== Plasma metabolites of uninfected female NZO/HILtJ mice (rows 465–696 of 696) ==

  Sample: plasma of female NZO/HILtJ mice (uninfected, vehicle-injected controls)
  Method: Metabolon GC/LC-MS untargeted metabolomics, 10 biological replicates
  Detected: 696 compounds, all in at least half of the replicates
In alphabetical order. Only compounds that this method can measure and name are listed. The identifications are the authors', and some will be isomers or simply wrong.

  N-Acetylisoleucine
  N-Acetylisoputreanine (tentative)
  N-Acetylkynurenine
  N-Acetylleucine
  N-Acetylmethionine
  N-Acetylneuraminic acid
  N-Acetylphenylalanine
  N-Acetylputrescine
  N-Acetylserine
  N-Acetyltaurine
  N-Acetylthreonine
  N-Acetyltryptophan
  N-Acetyltyrosine
  N-Acetylvaline
  N-delta-Acetylornithine
  N-Formylanthranilic acid
  N-Formylmethionine
  N-Formylphenylalanine
  N-Glycolylneuraminic acid
  N-Linoleoyltaurine (tentative)
  N-Methylpipecolic acid
  N-Methylproline
  N-Monomethylarginine
  N-Octanoylglycine
  N-Oleoyltaurine
  N-Palmitoyltaurine
  N-Stearoyltaurine
  N1-Acetylspermidine
  N1-Methyl-2-pyridone-5-carboxamide
  N2,N2-Dimethylguanosine
  N2,N5-Diacetylornithine
  N2,N6-Diacetyllysine
  N4-Acetylcytidine
  N6,N6,N6-Trimethyllysine
  N6,N6-Dimethyllysine
  N6-Acetyllysine
  N6-Carbamoylthreonyladenosine
  N6-Methyllysine
  N6-Succinyladenosine
  Nicotinamide
  Nicotinamide N-oxide
  Nicotinamide riboside
  Nicotinic acid riboside
  Nonadecanedioic acid
  Nonadecanoic acid
  O-Sulfotyrosine
  Octadecadienedioic acid (tentative)
  Octadecanedioic acid
  Octadecenedioic acid (tentative)
  Oleic acid or Vaccenic acid
  Oleoyl ethanolamide
  Ornithine
  Orotic acid
  Orotidine
  Palmitic acid
  Palmitoleic acid
  Palmitoyl ethanolamide
  Pantothenic acid
  PC 14:0/16:0
  PC 14:0/20:4 (tentative)
  PC 16:0/16:0
  PC 16:0/16:1 (tentative)
  PC 16:0/18:0
  PC 16:0/18:1
  PC 16:0/18:2
  PC 16:0/18:3 (tentative)
  PC 16:0/20:4
  PC 16:0/22:6
  PC 16:1/18:2 (tentative)
  PC 16:1/18:3 (tentative)
  PC 18:0/18:1
  PC 18:0/18:2 (tentative)
  PC 18:0/20:4
  PC 18:0/22:6
  PC 18:1/18:2 (tentative)
  PC 18:1/22:6 (tentative)
  PC 18:2/18:2
  PC 18:2/18:3 (tentative)
  PC 18:2/20:4 (tentative)
  PC P-16:0/16:0 (tentative)
  PC P-16:0/18:1 (tentative)
  PC P-16:0/18:2 (tentative)
  PC P-16:0/20:4 (tentative)
  PE 16:0/16:0 (tentative)
  PE 16:0/18:1
  PE 16:0/18:2
  PE 16:0/20:4 (tentative)
  PE 16:0/22:6 (tentative)
  PE 18:0/18:1
  PE 18:0/18:2 (tentative)
  PE 18:0/20:4
  PE 18:0/22:6 (tentative)
  PE 18:1/18:2 (tentative)
  PE 18:1/20:4 (tentative)
  PE 18:1/22:6 (tentative)
  PE 18:2/18:2 (tentative)
  PE 18:2/20:4 (tentative)
  PE P-16:0/18:1 (tentative)
  PE P-16:0/18:2 (tentative)
  PE P-16:0/20:4 (tentative)
  PE P-18:0/18:2 (tentative)
  PE P-18:0/20:4 (tentative)
  Pentadecanoic acid
  PG 18:0/18:1
  Phenol glucuronide
  Phenol sulfate
  Phenylacetic acid
  Phenylacetylglycine
  Phenylalanine
  Phenyllactic acid
  Phenylpyruvic acid
  Phosphate
  Phosphocholine
  Phosphoethanolamine
  PI 16:0/18:1 (tentative)
  PI 16:0/18:2
  PI 16:0/20:4 (tentative)
  PI 18:0/18:2
  PI 18:0/20:4
  PI 18:1/20:4 (tentative)
  Picolinic acid
  Pimelic acid
  Pimeloylcarnitine or 3-Methyladipoylcarnitine
  Pipecolic acid
  Pro-Hyp-Pro
  Proline
  Propionylglycine
  Pseudouridine
  Putrescine
  Pyridoxal
  Pyridoxamine
  Pyroglutamic acid
  Pyroglutamine (tentative)
  Pyrraline
  Pyruvic acid
  Quinic acid
  Quinolinic acid
  Retinal
  Retinol
  Ribitol
  Riboflavin
  Ribonic acid
  Ribulonic acid or Xylulonic acid (tentative)
  S-Adenosylhomocysteine
  S-Methylcysteine
  S-Methylglutathione
  S-Sulfocysteine
  Salicylic acid
  Salicyluric acid
  Sarcosine
  Sebacic acid
  Serine
  Serotonin
  SM 18:0;O2/14:0 (tentative)
  SM 18:0;O2/16:0 (tentative)
  SM 18:0;O2/22:0 (tentative)
  SM 18:1;O2/16:0;O (tentative)
  SM 18:1;O2/18:0
  SM 18:1;O2/20:2 or SM 18:2;O2/20:1 or SM 16:1;O2/22:2 (tentative)
  SM 18:1;O2/22:0 (tentative)
  SM 18:1;O2/23:0 (tentative)
  SM 18:1;O2/24:0
  SM 18:2;O2/18:1 (tentative)
  SM 18:2;O2/23:1 (tentative)
  SM 18:2;O2/24:2 (tentative)
  SM 31:1;O2 (tentative)
  SM 32:1;O2 (tentative)
  SM 32:2;O2 (tentative)
  SM 33:1;O2 (tentative)
  SM 34:1;O2
  SM 34:2;O2 (tentative)
  SM 35:1;O2
  SM 36:0;O2 (tentative)
  SM 36:2;O2
  SM 37:1;O2 (tentative)
  SM 38:0;O2 (tentative)
  SM 38:1;O2 (tentative)
  SM 38:2;O2 (tentative)
  SM 39:1;O2 (tentative)
  SM 39:2;O2 (tentative)
  SM 40:2;O2 (tentative)
  SM 40:3;O2 (tentative)
  SM 41:2;O2 (tentative)
  SM 42:2;O2 (tentative)
  SM 42:3;O2 (tentative)
  SM 43:1;O2 (tentative)
  Spermidine
  Sphingadienine
  Sphinganine
  Sphinganine 1-phosphate
  Sphingosine
  Sphingosine 1-phosphate
  Stachydrine
  Stearic acid
  Stearidonic acid
  Stearoyl ethanolamide
  Suberic acid
  Succinic acid
  Succinylcarnitine
  Sulfate (tentative)
  Taurine
  Taurocholic acid
  Tauromuricholic acid
  Tauroursodeoxycholic acid
  Tetradecadienedioic acid (tentative)
  Tetradecanedioic acid
  Thiamine
  Thioproline
  Threonic acid
  Threonine
  Thymidine
  Thymine
  Thyroxine
  Tiglylcarnitine
  Tiglylglycine
  trans-4-Hydroxyproline
  Trigonelline
  Trimethylamine N-oxide
  Tryptophan
  Tyrosine
  Undecanedioic acid
  Uracil
  Urea
  Uric acid
  Uridine
  Ursocholic acid
  Ursodeoxycholic acid
  Valerylglycine
  Valine
  Xanthosine
  Xanthurenic acid
  Xylose